== TGGT1_265370, Uncharacterized protein, Toxoplasma gondii ==

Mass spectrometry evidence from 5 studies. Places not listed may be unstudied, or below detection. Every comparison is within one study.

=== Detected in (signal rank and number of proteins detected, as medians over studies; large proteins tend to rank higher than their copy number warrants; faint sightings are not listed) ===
- tachyzoites  #1300 of 4400 (3 studies, 940 to 1900)
- cultured cells  #1000 of 2600 (1 study)

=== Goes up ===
- 1% oxygen vs 21% oxygen, in parasites with wild-type TgPRO [Toxoplasma gondii tachyzoites (RH dKU80 background) complemented with TgPRO, grown in human fibroblasts and isolated]: 1.6× (n=3)
- 1% oxygen vs 21% oxygen, in parasites with RNA-binding-deficient TgPRO mutant [Toxoplasma gondii tachyzoites (RH dKU80 background) complemented with TgPRO, grown in human fibroblasts and isolated]: 1.4× (n=3)